# SCO2754 – Xylose isomerase-like TIM barrel domain-containing protein, Streptomyces coelicolor

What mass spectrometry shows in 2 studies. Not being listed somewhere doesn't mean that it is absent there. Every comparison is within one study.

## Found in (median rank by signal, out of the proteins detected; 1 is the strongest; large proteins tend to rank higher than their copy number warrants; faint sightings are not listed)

- cultured cells  no. 1000 of 2100 (2 studies, 740 to 1400)

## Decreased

- Streptomyces coelicolor colonies grown on SFM agar; strain 2H1A vs wild type: 1.7× (n=3)
- Streptomyces coelicolor colonies grown on SFM agar; strain 2H1I vs wild type: 3.5× (n=3)
- Streptomyces coelicolor colonies grown on SFM agar; strain 8H1B vs wild type: 1.5× (n=3)
- Streptomyces coelicolor colonies grown on SFM agar; strain 9H1A vs wild type: 3.2× (n=3)